RNA cytidine acetyltransferase (NAT10) in Sus scrofa

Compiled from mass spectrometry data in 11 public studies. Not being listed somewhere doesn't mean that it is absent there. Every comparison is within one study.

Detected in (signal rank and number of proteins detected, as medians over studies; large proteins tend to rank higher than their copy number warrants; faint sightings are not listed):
- granulosa cells: rank 660 of 3700 (2 studies, 550 to 780)
- pancreatic ductal organoids: rank 1900 of 8300 (1 study)
- liver: rank 1700 of 5600 (1 study)
- anterior pituitary cells: rank 2100 of 6400 (1 study)
- pancreas: rank 2200 of 6500 (2 studies, 2100 to 2200)
- stomach fundus: rank 1300 of 2400 (1 study)
- IPEC-J2 cells (Sus scrofa with Salmonella enterica): rank 1300 of 2100 (1 study)
- IPEC-J2 cells: rank 1400 of 2000 (1 study)
- cecum: rank 1800 of 3500 (1 study)
- stomach pylorus: rank 1900 of 3000 (1 study)
- jejunum: rank 2200 of 3500 (1 study)
- duodenum: rank 2200 of 3500 (1 study)
- endometrium: rank 2700 of 5100 (1 study)
- pituitary gland: rank 3500 of 6400 (1 study)